## Gallus gallus FBXL20 F-box and leucine rich repeat protein 20

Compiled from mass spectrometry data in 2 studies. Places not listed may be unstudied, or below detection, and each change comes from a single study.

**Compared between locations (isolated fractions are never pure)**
  migrasomes (collagen) vs cell body — Gallus gallus embryo cells — 1.9× higher (n=3)

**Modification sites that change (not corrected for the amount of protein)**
  T411 phosphorylation (A0A1D5PYG2): diapause (cold storage at 16 °C for about a week) vs fresh — chicken embryos (blastoderm) — 1.4× higher (n=3)
  T411 phosphorylation (A0A1D5PYG2): 4 h incubation at 37.8 °C vs diapause — chicken embryos (blastoderm) — 1.6× lower (n=3)